== ftsZ3 – Cell division protein FtsZ, Rhizobium favelukesii ==

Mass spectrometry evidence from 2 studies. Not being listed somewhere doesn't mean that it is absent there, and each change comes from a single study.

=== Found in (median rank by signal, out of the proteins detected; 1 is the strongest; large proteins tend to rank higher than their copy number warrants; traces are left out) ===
• cultured cells: #350 of 3300 (1 study)

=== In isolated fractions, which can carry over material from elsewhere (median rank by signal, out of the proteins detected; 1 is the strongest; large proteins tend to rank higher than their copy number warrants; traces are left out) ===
• cultured cells, membranes: #140 of 2800 (1 study)
• cultured cells, cytosol: #470 of 1800 (1 study)